== Ank3 – Ankyrin-3, Mus musculus [G5E8K5] (entries 1 to 152 of 304) ==

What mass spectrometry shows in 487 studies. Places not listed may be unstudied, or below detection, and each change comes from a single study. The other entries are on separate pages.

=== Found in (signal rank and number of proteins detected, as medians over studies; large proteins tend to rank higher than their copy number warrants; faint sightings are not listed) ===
* alveolar type 2 cells; #61 of 3700 (1 study)
* cortical thymic epithelial cells; #170 of 2900 (1 study)
* ovary; #310 of 7900 (1 study)
* prefrontal cortex; #460 of 5600 (4 studies, 270 to 850)
* thalamus; #470 of 5200 (2 studies, 100 to 840)
* diaphragm; #540 of 6100 (1 study)
* ventral tegmental area; #410 of 3200 (1 study)
* femur; #590 of 6200 (1 study)
* cortical GFP-negative cells; #430 of 3200 (1 study)
* kidney tubules; #600 of 6100 (2 studies, 500 to 690)
* striatum; #560 of 4700 (11 studies, middle half 340 to 680)
* gastric epithelial cells; #540 of 4400 (1 study)
* ML-1 cells; #700 of 7000 (1 study)
* frontal cortex; #630 of 5400 (2 studies, 380 to 870)
* cerebral cortex; #630 of 4400 (16 studies, middle half 290 to 920)
* colon epithelial cells; #790 of 6800 (3 studies, 710 to 1900)
* type II pneumocytes; #390 of 1600 (1 study)
* hippocampus; #630 of 4200 (45 studies, middle half 450 to 930)
* muscle; #570 of 3500 (2 studies, 380 to 770)
* pelvis; #760 of 6100 (1 study)
* brain; #680 of 4400 (43 studies, middle half 340 to 1100)
* kidney; #710 of 4800 (28 studies, middle half 510 to 980)
* dentate gyrus; #740 of 4700 (1 study)
* corpus callosum; #790 of 5100 (2 studies, 470 to 1100)
* colon epithelium (Mus musculus with Citrobacter rodentium); #910 of 6300 (1 study)
* forearm bone; #920 of 6400 (1 study)
* sublingual gland; #720 of 3900 (1 study)
* sciatic nerve; #870 of 5500 (6 studies, 340 to 1500)
* forebrain; #830 of 4700 (2 studies, 680 to 980)
* cardiomyocytes; #760 of 3900 (2 studies, 730 to 790)
* submandibular gland; #760 of 3900 (1 study)
* embryo head; #1100 of 7400 (1 study)
* kidney cortex; #550 of 1700 (2 studies, 360 to 740)
* dentate gyrus granule cell layer; #840 of 3700 (1 study)
* motor cortex; #620 of 2100 (1 study)
* hypothalamus; #990 of 5000 (6 studies, 330 to 1600)
* mixed forebrain culture; #830 of 3300 (1 study)
* cardiac outflow tract; #1200 of 6200 (1 study)
* neural retina; #1200 of 6200 (2 studies)
* hippocampal neurons; #1400 of 8000 (1 study)
* muscle satellite cells; #790 of 2700 (1 study)
* hippocampal CA pyramidal cell layer; #930 of 3800 (1 study)
* flexor digitorum brevis muscle; #630 of 1700 (1 study)
* peripheral nerve; #840 of 2900 (1 study)
* cerebellum; #1000 of 4500 (10 studies, middle half 740 to 1600)
* abscess interface (Mus musculus with Staphylococcus aureus); #730 of 2200 (1 study)
* superior mesenteric artery; #780 of 2400 (1 study)
* pancreas; #1300 of 7000 (3 studies, 170 to 2000)
* heart left ventricle; #1100 of 4200 (5 studies, 480 to 1500)
* brainstem; #1200 of 5000 (2 studies, 950 to 1400)
* thoracic aorta; #1500 of 7900 (1 study)
* spinal cord neural stem cells; #1200 of 5400 (1 study)
* cortex; #1000 of 3400 (4 studies, 460 to 4600)
* cultured hippocampal neurons; #1100 of 4400 (1 study)
* medial prefrontal cortex; #850 of 2400 (1 study)
* muscle stem cells; #1300 of 5900 (2 studies, 1100 to 1500)
* nucleus accumbens; #750 of 1900 (3 studies, 360 to 880)
* Purkinje cells; #900 of 2600 (1 study)
* glomerulus; #1300 of 5100 (4 studies, 790 to 3600)
* gastrocnemius muscle; #1000 of 3400 (5 studies, 510 to 1300)
* kidney abscess (Mus musculus with Staphylococcus aureus); #810 of 2100 (1 study)
* stomach; #1600 of 7700 (3 studies, 1400 to 2600)
* NIH-3T3 cells; #1400 of 6200 (4 studies, 710 to 3400)
* skeletal muscle; #1100 of 3300 (13 studies, middle half 800 to 1200)
* extensor digitorum longus muscle; #750 of 1600 (1 study)
* cecum; #1200 of 4200 (1 study)
* hippocampal slice culture; #790 of 1800 (1 study)
* retina; #1300 of 4500 (12 studies, middle half 920 to 1700)
* proximal colon; #1500 of 5900 (1 study)
* reprogrammed hepatocytes; #1200 of 3800 (1 study)
* forebrain excitatory neurons; #1300 of 4700 (1 study)
* tibialis anterior muscle; #960 of 2400 (2 studies, 950 to 960)
* cortical neurons; #1500 of 5800 (6 studies, 160 to 2500)
* primary neurons; #1900 of 9200 (1 study)
* fibroblasts; #1800 of 7900 (1 study)
* calvaria; #1300 of 4600 (1 study)
* soleus muscle; #1300 of 4200 (5 studies, 800 to 1800)
* intestinal epithelial cells; #1700 of 7300 (1 study)
* left atrium; #1500 of 5300 (2 studies, 1300 to 1700)
* distal colon; #1600 of 6000 (1 study)
* cortical neurons (Mus musculus with West Nile virus); #1500 of 4800 (1 study)
* spinal cord; #1200 of 3300 (5 studies, 840 to 2200)
* right atrium; #1600 of 5500 (2 studies, 1300 to 1800)
* paw skin; #1700 of 6900 (2 studies, 800 to 2700)
* hepatoma cells; #2000 of 8600 (1 study)
* iKras PDAC cells; #1500 of 5100 (1 study)
* quadriceps muscle; #1200 of 3100 (3 studies, 730 to 1200)
* muscle-tendon junction; #1300 of 3400 (1 study)
* triceps brachii muscle; #960 of 2000 (1 study)
* caudate putamen; #830 of 1500 (1 study)
* medial forebrain bundle; #850 of 1500 (1 study)
* pancreatic islets; #1900 of 7200 (4 studies, 1600 to 2600)
* lens fiber cells; #1100 of 2300 (1 study)
* heart; #1400 of 4000 (26 studies, middle half 1000 to 1900)
* right ventricle; #1600 of 4900 (3 studies, 1300 to 2100)
* colon (Mus musculus with Citrobacter rodentium); #1600 of 4700 (1 study)
* dorsal root ganglion; #2000 of 7900 (3 studies, 120 to 2200)
* ventral mesencephalon; #890 of 1500 (1 study)
* ileum; #1800 of 6100 (1 study)
* pancreatic epithelial cells; #1700 of 5400 (1 study)
* left ventricle; #1600 of 4800 (5 studies, 1300 to 2100)
* lens; #1300 of 3100 (2 studies, 880 to 1700)
* large intestine; #2000 of 7300 (1 study)
* NCU10K cells; #1500 of 3600 (1 study)
* lung; #1900 of 5700 (16 studies, middle half 1000 to 2300)
* cortico-hippocampal neurons; #1600 of 3800 (1 study)
* glomeruli; #2600 of 9700 (1 study)
* astrocytes; #2200 of 6800 (2 studies, 1500 to 2900)
* tenocytes; #2100 of 6200 (1 study)
* head; #2100 of 5800 (1 study)
* embryonic cerebral cortex; #2200 of 6200 (2 studies, 1200 to 3200)
* colon; #2000 of 4800 (7 studies, 810 to 4400)
* anterior presomitic mesoderm; #2600 of 7500 (1 study)
* LM3 cells; #2300 of 5800 (1 study)
* MIN6 cells; #2700 of 8300 (1 study)
* back skin dermis; #1300 of 1900 (1 study)
* posterior presomitic mesoderm; #2600 of 7400 (1 study)
* LLC cells; #2200 of 5500 (1 study)
* somites; #2700 of 7500 (1 study)
* rectus femoris muscle; #1600 of 2700 (1 study)
* neuroblastoma tumor; #2900 of 8200 (2 studies, 2400 to 3400)
* liver; #2300 of 5400 (56 studies, middle half 1800 to 3000)
* embryo; #2400 of 5700 (1 study)
* small intestine epithelium; #2100 of 4200 (2 studies)
* prostate; #1800 of 3100 (2 studies, 1700 to 1900)
* heart infarct border zone; #1800 of 2900 (1 study)
* lung adenocarcinoma cells; #2500 of 5500 (1 study)
* fetal liver HSPCs; #1900 of 3300 (1 study)
* intestinal crypts; #2200 of 4100 (1 study)
* primary myoblasts; #2400 of 5000 (2 studies, 2200 to 2600)
* intestine; #3000 of 7600 (3 studies, 2700 to 3600)
* thymus; #3100 of 7900 (2 studies, 2800 to 3400)
* kidney medullary cells; #2300 of 4200 (1 study)
* hepatocytes; #2900 of 6600 (3 studies, 2200 to 3000)
* circle of Willis; #2300 of 4000 (1 study)
* Hepa 1-6 cells; #3200 of 7800 (1 study)
* mIMCD-3 cells; #2600 of 5100 (2 studies, 2300 to 3000)
* small intestine; #2800 of 6000 (2 studies, 2400 to 3300)
* skin fibroblasts; #2700 of 5400 (1 study)
* Paneth cells (Mus musculus with Salmonella enterica); #2600 of 4600 (1 study)
* Paneth cells; #2600 of 4600 (1 study)
* brown adipose tissue; #2800 of 5400 (2 studies, 2500 to 3200)
* embryonic stem cells; #3100 of 6400 (9 studies, middle half 730 to 3300)
* AML12 cells; #2500 of 4100 (3 studies, 1800 to 3000)
* calvarial osteoblasts; #2800 of 4800 (1 study)
* tendon; #2400 of 3600 (1 study)
* MH22a cells; #3200 of 6300 (1 study)
* podocytes; #3500 of 7400 (1 study)
* neocortex; #3000 of 5100 (1 study)
* adipose tissue; #3300 of 6500 (1 study)
* lung tumor; #3100 of 5500 (1 study)
* pluripotent stem cells; #3500 of 7000 (1 study)